Dynactin subunit 5, putative (PF3D7_0723500) in Plasmodium falciparum

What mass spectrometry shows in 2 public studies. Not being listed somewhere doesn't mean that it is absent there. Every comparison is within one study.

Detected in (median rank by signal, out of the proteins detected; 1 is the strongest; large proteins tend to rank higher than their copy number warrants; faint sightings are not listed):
* stage V gametocytes; #1400 of 2300 (1 study)
* cultured cells; #2600 of 4200 (1 study)

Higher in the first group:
* DPL deletion vs wild type, day 6 [Plasmodium falciparum IGP2 gametocytes in cultured human red blood cells]: 1.9× (n=4)
* DPL deletion vs wild type, day 9 [Plasmodium falciparum IGP2 gametocytes in cultured human red blood cells]: 1.8× (n=4)

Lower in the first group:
* GID1 knockout vs wild type [Plasmodium falciparum parasites in cultured human red blood cells, whole cell lysate]: 1.6× (n=5)
* GID2 knockout vs wild type [Plasmodium falciparum parasites in cultured human red blood cells, whole cell lysate]: 2.3× (n=5)